Saccharomyces cerevisiae Ribonucleoside-diphosphate reductase large chain 1 (RNR1)

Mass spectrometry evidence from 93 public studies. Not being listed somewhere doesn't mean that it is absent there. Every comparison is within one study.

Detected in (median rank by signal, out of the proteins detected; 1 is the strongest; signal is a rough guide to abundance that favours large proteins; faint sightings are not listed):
* cultured cells [no. 540 of 3100 (79 studies, middle half 390 to 740)]
* meiotic cells [no. 970 of 2600 (1 study)]
* colonies [no. 1400 of 2500 (1 study)]

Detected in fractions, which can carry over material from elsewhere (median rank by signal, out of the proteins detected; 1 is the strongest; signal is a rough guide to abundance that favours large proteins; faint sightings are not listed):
* cultured cells, soluble fraction [no. 310 of 2200 (4 studies, 280 to 420)]
* cultured cells, insoluble fraction [no. 470 of 3000 (2 studies, 390 to 550)]
* cultured cells, ribosomes [no. 390 of 1900 (1 study)]
* cultured cells, crude membranes [no. 560 of 3500 (1 study)]
* cultured cells, nucleus [no. 560 of 3400 (2 studies, 280 to 830)]
* cultured cells, 78,000 g pellet [no. 550 of 2800 (1 study)]
* cultured cells, cytosol [no. 530 of 2600 (1 study)]
* cultured cells, carbonate-washed membranes [no. 650 of 2900 (1 study)]
* cultured cells, 24,000 g pellet [no. 770 of 3400 (1 study)]
* cultured cells, chromatin [no. 910 of 4300 (2 studies, 820 to 1000)]
* cultured cells, 12,000 g pellet [no. 970 of 3600 (1 study)]

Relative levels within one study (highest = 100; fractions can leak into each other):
* fractions of cultured cells: whole 100, crude membranes 48, carbonate-washed membranes 44, ER membranes, Rtn1 immunoisolation 30
* fractions of cultured cells: cytosol 100, 78,000 g pellet 77, 24,000 g pellet 59, 12,000 g pellet 51, down to 3,000 g pellet 37

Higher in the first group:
* nitrogen limitation (C/N 30) vs carbon limitation [Saccharomyces cerevisiae chemostat cultures at dilution rate 0.2 per hour]: 1.6x (n=2)
* nitrogen limitation (C/N 50) vs carbon limitation [Saccharomyces cerevisiae chemostat cultures at dilution rate 0.2 per hour]: 1.8x (n=2)
* nitrogen limitation (C/N 115) vs carbon limitation [Saccharomyces cerevisiae chemostat cultures at dilution rate 0.2 per hour]: 2.2x (n=2)
* Zeocin vs untreated, in wild-type cells [chromatin fraction of alpha-factor G1-arrested Saccharomyces cerevisiae cells]: 1.3x (n=3)
* 2 h recovery vs YPE growth, wild type [Saccharomyces cerevisiae cells]: 3.9x (n=3)
* atg13 deletion vs wild type, both under nitrogen starvation [Saccharomyces cerevisiae W303-derived yeast cells]: 1.6x (n=3)
* atg13 pho81 double deletion vs wild type, both under nitrogen starvation [Saccharomyces cerevisiae W303-derived yeast cells]: 1.7x (n=3)
* antimycin A vs no antimycin A, 20 h glucose starvation [haploid Saccharomyces cerevisiae cells grown in SCD medium]: 2.1x (n=4)

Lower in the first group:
* tunicamycin (4 h) vs untreated [wild-type Saccharomyces cerevisiae cells grown in SCD medium]: 3.8x (n=4)
* replicatively aged vs young cells, both under caloric restriction [whole-cell extracts of Saccharomyces cerevisiae cells sorted by replicative age]: 2.5x (n=3)
* ups1Δ vs wild type [Saccharomyces cerevisiae cells grown in synthetic complete glucose medium]: 1.7x (n=4)
* 2 h glycerol at 37°C vs glucose, wild type [Saccharomyces cerevisiae BY4741 cells]: 1.9x (n=4)
* 8 mM DTT (2 h) vs untreated [whole-cell homogenate of Saccharomyces cerevisiae (strain SSY122) cells grown in SCD medium]: 3.9x (n=3)
* 2 ug/ml tunicamycin (3 h) vs untreated [whole-cell homogenate of Saccharomyces cerevisiae (strain SSY122) cells grown in SCD medium]: 3.6x (n=3)
* ethanol vs glucose as carbon source, wild type [Saccharomyces cerevisiae cells]: 3x (n=4)
* glucose starvation in SC medium for 20 h vs exponential growth in glucose medium [haploid Saccharomyces cerevisiae cells grown in SCD medium]: 2.1x (n=4)
* prior heat shock vs no heat shock, 1 h glucose starvation [haploid Saccharomyces cerevisiae cells grown in SCD medium]: 1.9x (n=4)
* prior heat shock vs no heat shock, 20 h glucose starvation [haploid Saccharomyces cerevisiae cells grown in SCD medium]: 2.2x (n=4)

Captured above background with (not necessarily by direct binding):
* His-Hsc82 pull-down vs untagged strain pull-down [cobalt-affinity pull-downs from UV-irradiated Saccharomyces cerevisiae W303 cells]: quantified only in His-Hsc82 WT (n=3)
* Phb2-FLAG pull-down vs untagged wild-type control, LDS elution [anti-FLAG pull-downs from lysed mitochondria of Saccharomyces cerevisiae]: quantified only in Phb2-FLAG (n=3)

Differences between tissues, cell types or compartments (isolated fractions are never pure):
* pellet vs supernatant fraction, unstressed [high-speed sedimentation fractions of cross-linked lysate of Saccharomyces cerevisiae cells expressing Myc-tagged Tpk3]: 6.3x lower (n=3)
* Elo3-isolated ER membranes vs whole cell lysate [Saccharomyces cerevisiae cells expressing Elo3 bait grown in SCD complete medium]: 1.5x lower (n=3)
* Rtn1-isolated ER membranes vs whole cell lysate [Saccharomyces cerevisiae cells expressing Rtn1 bait grown in SCD complete medium]: 1.4x lower (n=3)

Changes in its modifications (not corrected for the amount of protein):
* S816 phosphorylation (P21524): 8 days of starvation vs exponential growth, both untreated [Saccharomyces cerevisiae cells grown in SD medium]: 18x lower (n=3)
* S816 phosphorylation (P21524): starvation vs exponential growth [Saccharomyces cerevisiae BY4741 cells]: quantified only in Exponential (n=2)
* S822 phosphorylation (P21524): nitrogen starvation vs exponential growth, wild type [Saccharomyces cerevisiae wild-type cells grown in synthetic dextrose complete medium]: 2.3x lower (n=6)
* S824 phosphorylation (P21524): rapamycin for 1 h vs untreated, in npr1 deletion cells [Saccharomyces cerevisiae cells grown in synthetic dextrose complete medium]: 2.3x lower (n=3)
* S824 phosphorylation (P21524): nitrogen starvation vs exponential growth, wild type [Saccharomyces cerevisiae wild-type cells grown in synthetic dextrose complete medium]: 1.6x lower (n=6)
* S887 phosphorylation (P21524): 8 days of starvation vs exponential growth, both untreated [Saccharomyces cerevisiae cells grown in SD medium]: quantified only in exponential untreated (n=3)
* S887 phosphorylation (P21524): starvation vs exponential growth [Saccharomyces cerevisiae BY4741 cells]: 16x lower (n=2)